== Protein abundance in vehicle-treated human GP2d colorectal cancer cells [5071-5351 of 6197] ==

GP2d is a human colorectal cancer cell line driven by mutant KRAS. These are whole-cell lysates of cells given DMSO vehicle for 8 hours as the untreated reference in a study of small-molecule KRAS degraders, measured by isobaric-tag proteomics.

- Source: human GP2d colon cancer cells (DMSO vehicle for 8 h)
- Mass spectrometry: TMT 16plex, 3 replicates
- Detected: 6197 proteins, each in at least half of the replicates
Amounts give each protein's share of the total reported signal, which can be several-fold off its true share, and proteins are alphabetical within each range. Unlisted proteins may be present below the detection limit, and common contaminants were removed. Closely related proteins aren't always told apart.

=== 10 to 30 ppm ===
- Isobutyryl-CoA dehydrogenase, mitochondrial (ACAD8)
- Acyl-coenzyme A thioesterase 8 (ACOT8)
- Lysosomal acid phosphatase (ACP2)
- Delta-aminolevulinic acid dehydratase (ALAD)
- Alpha-ketoglutarate-dependent dioxygenase alkB homolog 7, mitochondrial (ALKBH7)
- Alsin (ALS2)
- E3 ubiquitin-protein ligase AMFR (AMFR)
- Anaphase-promoting complex subunit 10 (ANAPC10)
- Anaphase-promoting complex subunit 16 (ANAPC16)
- Mineralization regulator ANKH (ANKH)
- AP-4 complex subunit beta-1 (AP4B1)
- Apoptotic protease-activating factor 1 (APAF1)
- DCC-interacting protein 13-beta (APPL2)
- Rho GTPase-activating protein 10 (ARHGAP10)
- Rho GDP-dissociation inhibitor 2 (ARHGDIB)
- Protein ARK2N (ARK2N)
- ADP-ribosylation factor-like protein 6-interacting protein 4 (ARL6IP4)
- Ubiquitin-like protein ATG12 (ATG12)
- Phospholipid-transporting ATPase IH (ATP11A)
- Bcl-2-like protein 15 (BCL2L15)
- B-cell CLL/lymphoma 7 protein family member B (BCL7B)
- BET1-like protein (BET1L)
- Fanconi anemia group J protein (BRIP1)
- BSD domain-containing protein 1 (BSDC1)
- BTB/POZ domain-containing protein 1 (BTBD1)
- UPF0235 protein C15orf40 (C15orf40)
- UPF0711 protein C18orf21 (C18orf21)
- Uncharacterized protein C1orf50 (C1orf50)
- Uncharacterized protein C2orf72 (C2orf72)
- Protein C3orf33 (C3orf33)
- Uncharacterized protein C6orf136 (C6orf136)
- Uncharacterized protein C9orf40 (C9orf40)
- Calretinin (CALB2)
- Guided entry of tail-anchored proteins factor CAMLG (CAMLG)
- 3-oxoacyl-[acyl-carrier-protein] reductase (CBR4)
- Thyroid transcription factor 1-associated protein 26 (CCDC59)
- Cyclin-K (CCNK)
- Cdc42 effector protein 4 (CDC42EP4)
- Centromere protein Q (CENPQ)
- Centromere protein T (CENPT)
- Centrosomal protein of 97 kDa (CEP97)
- Small ribosomal subunit protein mS37 (CHCHD1)
- Creatine kinase S-type, mitochondrial (CKMT2)
- CLIP-associating protein 2 (CLASP2)
- Tetranectin (CLEC3B)
- Calmin (CLMN)
- Calsyntenin-1 (CLSTN1)
- CKLF-like MARVEL transmembrane domain-containing protein 6 (CMTM6)
- CCR4-NOT transcription complex subunit 11 (CNOT11)
- COMM domain-containing protein 1 (COMMD1)
- COMM domain-containing protein 8 (COMMD8)
- Catechol O-methyltransferase domain-containing protein 1 (COMTD1)
- Cytochrome c oxidase assembly protein COX18, mitochondrial (COX18)
- Copine-2 (CPNE2)
- Di-N-acetylchitobiase (CTBS)
- DET1- and DDB1-associated protein 1 (DDA1)
- Probable ATP-dependent RNA helicase DHX34 (DHX34)
- DnaJ homolog subfamily B member 2 (DNAJB2)
- Diphthine--ammonia ligase (DPH6)
- Protein dpy-30 homolog (DPY30)
- Sister chromatid cohesion protein DCC1 (DSCC1)
- Dual specificity protein phosphatase 9 (DUSP9)
- 3-beta-hydroxysteroid-Delta(8),Delta(7)-isomerase (EBP)
- Ephrin-B1 (EFNB1)
- Ephrin-B2 (EFNB2)
- Eukaryotic translation initiation factor 4E-binding protein 2 (EIF4EBP2)
- Elongator complex protein 4 (ELP4)
- ER membrane protein complex subunit 10 (EMC10)
- Enhancer of polycomb homolog 2 (EPC2/EPC1)
- Receptor tyrosine-protein kinase erbB-3 (ERBB3)
- Chimeric ERCC6-PGBD3 protein (ERCC6)
- Exocyst complex component 6B (EXOC6B)
- 40-kDa huntingtin-associated protein (F8A1)
- Serine protease FAM111A (FAM111A)
- Glycosaminoglycan xylosylkinase (FAM20B)
- Protein FAM234A (FAM234A)
- Protein FAM8A1 (FAM8A1)
- Fibroblast growth factor-binding protein 1 (FGFBP1)
- FHF complex subunit HOOK-interacting protein 1B (FHIP1B)
- Fucose mutarotase (FUOM)
- Polypeptide N-acetylgalactosaminyltransferase 11 (GALNT11)
- Grancalcin (GCA)
- Geminin (GMNN)
- N-acetylglucosamine-1-phosphotransferase subunits alpha/beta (GNPTAB)
- Glycerol-3-phosphate acyltransferase 1, mitochondrial (GPAM)
- G patch domain-containing protein 1 (GPATCH1)
- Golgi pH regulator A (GPR89A/GPR89B)
- GSK3B-interacting protein (GSKIP)
- Histone deacetylase 5 (HDAC5)
- HEAT repeat-containing protein 6 (HEATR6)
- Methyltransferase HEMK2 (HEMK2)
- Homogentisate 1,2-dioxygenase (HGD)
- Heat shock factor-binding protein 1 (HSBP1)
- (3R)-3-hydroxyacyl-CoA dehydrogenase (HSD17B8)
- Gamma-interferon-inducible lysosomal thiol reductase (IFI30)
- Inhibitor of growth protein 5 (ING5)
- Integrator complex subunit 5 (INTS5)
- Importin-13 (IPO13)
- Interleukin-1 receptor-associated kinase 1 (IRAK1)
- Interferon regulatory factor 3 (IRF3)
- Immunity-related GTPase family Q protein (IRGQ)
- T-cell immunomodulatory protein (ITFG1)
- Junctional sarcoplasmic reticulum protein 1 (JSRP1)
- Histone acetyltransferase KAT5 (KAT5)
- Kinesin-like protein KIF16B (KIF16B)
- Kinesin-associated protein 3 (KIFAP3)
- LINE-1 type transposase domain-containing protein 1 (L1TD1)
- Laminin subunit gamma-1 (LAMC1)
- Serine/threonine-protein kinase LATS1 (LATS1)
- Low density lipoprotein receptor adapter protein 1 (LDLRAP1)
- Leucine-rich repeat-containing G-protein coupled receptor 5 (LGR5)
- Protein lin-7 homolog B (LIN7B)
- LYR motif-containing protein 2 (LYRM2)
- Mitogen-activated protein kinase kinase kinase 6 (MAP3K6)
- Mitogen-activated protein kinase kinase kinase 7 (MAP3K7)
- Microtubule-associated protein RP/EB family member 2 (MAPRE2)
- Methyl-CpG-binding domain protein 1 (MBD1)
- Mediator of RNA polymerase II transcription subunit 15 (MED15)
- Mediator of RNA polymerase II transcription subunit 19 (MED19)
- Mitoguardin 2 (MIGA2)
- Protein AF-17 (MLLT6)
- Max-like protein X (MLX)
- Protein MMS22-like (MMS22L)
- Vacuolar fusion protein MON1 homolog B (MON1B)
- Maestro heat-like repeat-containing protein family member 1 (MROH1)
- Large ribosomal subunit protein bL33m (MRPL33)
- Large ribosomal subunit protein mL55 (MRPL55)
- Large ribosomal subunit protein mL63 (MRPL57)
- ATP synthase F(0) complex subunit 8 (MT-ATP8)
- Mitochondrial amidoxime-reducing component 1 (MTARC1)
- Metaxin-3 (MTX3)
- Adenine DNA glycosylase (MUTYH)
- Unconventional myosin-Va (MYO5A)
- N-alpha-acetyltransferase 80 (NAA80)
- Condensin-2 complex subunit H2 (NCAPH2)
- Nuclear receptor coactivator 4 (NCOA4)
- NADH dehydrogenase (ubiquinone) complex I, assembly factor 6 (NDUFAF6)
- NADH dehydrogenase [ubiquinone] 1 beta subcomplex subunit 11, mitochondrial (NDUFB11)
- Nuclear envelope integral membrane protein 1 (NEMP1)
- Nuclear factor 1 A-type (NFIA)
- NF-kappa-B inhibitor epsilon (NFKBIE)
- Neugrin (NGRN)
- Nucleolar protein 3 (NOL3)
- Protein FAN (NSMAF)
- Iron-sulfur cluster transfer protein NUBPL (NUBPL)
- 2-oxoglutarate and iron-dependent oxygenase domain-containing protein 3 (OGFOD3)
- Oxysterol-binding protein-related protein 1 (OSBPL1A)
- Esterase OVCA2 (OVCA2)
- Proton-activated chloride channel (PACC1)
- Pantothenate kinase 2, mitochondrial (PANK2)
- Protein mono-ADP-ribosyltransferase PARP10 (PARP10)
- Probable proline--tRNA ligase, mitochondrial (PARS2)
- Protocadherin-1 (PCDH1)
- Peptide deformylase, mitochondrial (PDF)
- Chronophin (PDXP)
- Geranylgeranyl transferase type-1 subunit beta (PGGT1B)
- PHD finger protein 10 (PHF10)
- Phosphatidylinositol 4-kinase beta (PI4KB)
- PIH1 domain-containing protein 1 (PIH1D1)
- Pleckstrin homology domain-containing family J member 1 (PLEKHJ1)
- Plasmolipin (PLLP)
- Phosphomannomutase 1 (PMM1)
- Patatin-like phospholipase domain-containing protein 4 (PNPLA4)
- Protein O-linked-mannose beta-1,4-N-acetylglucosaminyltransferase 2 (POMGNT2)
- Protoporphyrinogen oxidase (PPOX)
- Protein kinase C alpha type (PRKCA/PRKCB)
- Phosphoribosyltransferase domain-containing protein 1 (PRTFDC1)
- Polypyrimidine tract-binding protein 2 (PTBP2)
- Phosphatidylserine synthase 2 (PTDSS2)
- Phosphatidylinositol 3,4,5-trisphosphate 3-phosphatase and dual-specificity protein phosphatase PTEN (PTEN)
- Peptidyl-tRNA hydrolase (PTRH1)
- tRNA pseudouridine(38/39) synthase (PUS3)
- Pyrroline-5-carboxylate reductase 3 (PYCR3)
- Pyridine nucleotide-disulfide oxidoreductase domain-containing protein 1 (PYROXD1)
- Ras-related protein Rab-23 (RAB23)
- Ras-related protein Rap-2c (RAP2C/RAP2A)
- Rabenosyn-5 (RBSN)
- RCC1 domain-containing protein 1 (RCCD1)
- ATP-dependent DNA helicase Q4 (RECQL4)
- Ras and Rab interactor 1 (RIN1)
- Ribonuclease H2 subunit C (RNASEH2C)
- E3 ubiquitin-protein ligase RNF14 (RNF14)
- Ribosomal protein eL42-like (RPL36AL)
- Ribonuclease P protein subunit p25-like protein (RPP25L)
- Ribosomal protein S6 kinase beta-1 (RPS6KB1)
- RNA polymerase I-specific transcription initiation factor RRN3 (RRN3)
- Serine/Arginine-related protein 53 (RSRC1)
- Selenocysteine insertion sequence-binding protein 2-like (SECISBP2L)
- Vesicle transport protein SFT2B (SFT2D2)
- SAGA-associated factor 29 (SGF29)
- NAD-dependent protein deacetylase sirtuin-2 (SIRT2)
- NAD-dependent protein deacetylase sirtuin-3, mitochondrial (SIRT3)
- Reduced folate transporter (SLC19A1)
- Excitatory amino acid transporter 3 (SLC1A1)
- Neutral amino acid transporter A (SLC1A4)
- Mitochondrial carnitine/acylcarnitine carrier protein (SLC25A20)
- Mitochondrial adenyl nucleotide antiporter SLC25A25 (SLC25A25)
- Adenosine 3'-phospho 5'-phosphosulfate transporter 1 (SLC35B2)
- Solute carrier family 38 member 10 (SLC38A10)
- Zinc transporter ZIP11 (SLC39A11)
- Sodium/glucose cotransporter 1 (SLC5A1)
- Sodium/myo-inositol cotransporter (SLC5A3)
- SWI/SNF-related matrix-associated actin-dependent regulator of chromatin subfamily A member 2 (SMARCA2)
- SWI/SNF-related matrix-associated actin-dependent regulator of chromatin subfamily A containing DEAD/H box 1 (SMARCAD1)
- Structural maintenance of chromosomes protein 1B (SMC1B)
- Ankyrin repeat domain-containing protein SOWAHC (SOWAHC)
- Transcription factor Sp6 (SP6)
- Kinetochore protein Spc25 (SPC25)
- RNA polymerase II subunit A C-terminal domain phosphatase SSU72 (SSU72)
- Signal transducer and activator of transcription 5B (STAT5B)
- Serine/threonine-protein kinase STK11 (STK11)
- Serine/threonine-protein kinase 11-interacting protein (STK11IP)
- Serine/threonine-protein kinase 25 (STK25)
- Steryl-sulfatase (STS)
- Syntaxin-12 (STX12)
- Serine/threonine/tyrosine-interacting protein (STYX)
- Sin3 histone deacetylase corepressor complex component SDS3 (SUDS3)
- Surfeit locus protein 2 (SURF2)
- Synaptojanin-2 (SYNJ2)
- Synaptotagmin-like protein 4 (SYTL4)
- E3 ubiquitin-protein ligase synoviolin (SYVN1)
- Transcription initiation factor TFIID subunit 3 (TAF3)
- TAF5-like RNA polymerase II p300/CBP-associated factor-associated factor 65 kDa subunit 5L (TAF5L)
- Transport and Golgi organization protein 6 homolog (TANGO6)
- Tudor and KH domain-containing protein (TDRKH)
- tRNA (32-2'-O)-methyltransferase regulator THADA (THADA)
- Delta(14)-sterol reductase TM7SF2 (TM7SF2)
- Transmembrane and coiled-coil domain protein 3 (TMCC3)
- Protein TMED8 (TMED8)
- Transmembrane protein 134 (TMEM134)
- BOS complex subunit TMEM147 (TMEM147)
- Transmembrane protein 222 (TMEM222)
- Transmembrane protein 223 (TMEM223)
- Transmembrane protein 41A (TMEM41A)
- Transmembrane protein 87B (TMEM87B)
- Trimethyllysine dioxygenase, mitochondrial (TMLHE)
- Transmembrane protease serine 4 (TMPRSS4)
- Tensin-3 (TNS3)
- Mitochondrial import receptor subunit TOM20 homolog (TOMM20)
- Taperin (TPRN)
- Metalloprotease TIKI1 (TRABD2A)
- TRAF3-interacting protein 1 (TRAF3IP1)
- Trafficking protein particle complex subunit 1 (TRAPPC1)
- Trafficking protein particle complex subunit 6B (TRAPPC6B)
- E3 ubiquitin-protein ligase TRIM21 (TRIM21)
- tRNA methyltransferase 10 homolog A (TRMT10A)
- Transient receptor potential cation channel subfamily M member 4 (TRPM4)
- tRNA-splicing endonuclease subunit Sen2 (TSEN2)
- Tetraspanin-13 (TSPAN13)
- Tetratricopeptide repeat protein 7A (TTC7A)
- TELO2-interacting protein 2 (TTI2)
- Tubulin alpha-8 chain (TUBA8)
- Twisted gastrulation protein homolog 1 (TWSG1)
- Ubiquitin-conjugating enzyme E2 G2 (UBE2G2)
- Ubiquitin-conjugating enzyme E2 Q1 (UBE2Q1/UBE2Q2)
- Ubiquitin-like protein 7 (UBL7)
- Ubinuclein-1 (UBN1)
- UL16-binding protein 3 (ULBP3)
- Protein unc-13 homolog B (UNC13B/UNC13A)
- von Hippel-Lindau disease tumor suppressor (VHL)
- Vacuolar protein sorting-associated protein 26C (VPS26C)
- Vacuolar protein sorting-associated protein 37A (VPS37A)
- Syndetin (VPS50)
- Serine/threonine-protein kinase VRK3 (VRK3)
- Vesicle transport through interaction with t-SNAREs homolog 1A (VTI1A)
- WASH complex subunit 2C (WASHC2C)
- WD repeat and FYVE domain-containing protein 1 (WDFY1)
- WD repeat-containing protein 41 (WDR41)
- WD repeat-containing protein 62 (WDR62)
- WD repeat-containing protein 76 (WDR76)
- Wee1-like protein kinase (WEE1)
- WD repeat domain phosphoinositide-interacting protein 2 (WIPI2)
- Protein YIPF6 (YIPF6)
- Zinc finger and BTB domain-containing protein 11 (ZBTB11)
- Zinc finger protein-like 1 (ZFPL1)
- Zinc finger X-chromosomal protein (ZFX/ZFY)
- Zinc finger protein 280C (ZNF280C)
- Zinc finger protein 503 (ZNF503)
- Zinc finger protein 574 (ZNF574)
- Zinc finger protein 668 (ZNF668)
- Zinc finger protein 687 (ZNF687)